# TransThyretin-Related family domain (ttr-45) in Caenorhabditis elegans

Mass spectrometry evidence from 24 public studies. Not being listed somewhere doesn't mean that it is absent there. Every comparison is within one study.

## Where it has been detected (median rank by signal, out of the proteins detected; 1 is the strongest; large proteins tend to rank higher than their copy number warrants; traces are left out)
adult worm; rank 28 of 1900 (1 study)
whole worm; rank 230 of 1400 (1 study)
whole organism; rank 470 of 3800 (5 studies, 260 to 1200)
whole body; rank 680 of 3300 (6 studies, 370 to 1700)
dauer larva; rank 800 of 3100 (1 study)
whole animal; rank 1600 of 4700 (4 studies, 970 to 2600)
larva; rank 1600 of 3300 (1 study)
intestine; rank 1300 of 2100 (1 study)
gonad; rank 1400 of 2500 (1 study)
young adult; rank 2300 of 4900 (3 studies, 580 to 2400)

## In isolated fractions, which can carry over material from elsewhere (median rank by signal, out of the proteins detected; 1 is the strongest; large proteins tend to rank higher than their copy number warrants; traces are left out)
whole-animal lysate, soluble fraction; rank 360 of 4000 (1 study)

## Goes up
single whole adult Caenorhabditis elegans worms | adult day 10 vs adult day 1 | 22× (n=10)
single whole adult Caenorhabditis elegans worms | adult day 5 vs adult day 1 | 6.6× (n=11)
single whole adult Caenorhabditis elegans worms | adult day 10 vs adult day 5 | 3.3× (n=10)
whole L1 larvae of Caenorhabditis elegans (wild type N2) | UV-B (60 mJ/cm2, 6 h) vs mock treatment | 1.7× (n=5)
whole L1 larvae of Caenorhabditis elegans lin-52(n771) mutants | UV-B (60 mJ/cm2, 6 h) vs mock treatment | 1.6× (n=5)
whole adult C. elegans worms | day 5 vs day 1 of adulthood, wild type | 3.2× (n=4)
whole adult C. elegans worms | day 15 vs day 1 of adulthood, wild type | 16× (n=4)
whole adult Caenorhabditis elegans worms fed E. coli HT115 | adult day 12 vs adult day 2, both control RNAi | 14× (n=5)

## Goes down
single whole aged Caenorhabditis elegans worms | mobility class C vs mobility class A | 2.4× (n=10)
single whole aged Caenorhabditis elegans worms | mobility class C vs mobility class B | 2.4× (n=10)
whole daf-2(e1370) mutant Caenorhabditis elegans larvae | L3 larvae (exiting dauer) vs dauer larvae | 5.7× (n=3)

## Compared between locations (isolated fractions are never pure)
Caenorhabditis elegans | gonad vs intestine, tissue pooled from five worms | 2× lower (n=4)